# Amh – Muellerian-inhibiting factor, Mus musculus [P27106]

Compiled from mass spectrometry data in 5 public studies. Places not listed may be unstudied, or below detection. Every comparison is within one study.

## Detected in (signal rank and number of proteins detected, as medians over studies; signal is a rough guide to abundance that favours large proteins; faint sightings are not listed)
  blood plasma; no. 1200 of 2400 (1 study)
  ovary; no. 2100 of 6900 (2 studies, 1100 to 3200)
  testis; no. 3600 of 8900 (2 studies)

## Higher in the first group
  testes of postnatal day 14 mice; Stra8-Cre Rnu11 (U11 snRNA) knockout vs control: 1.6× (n=3)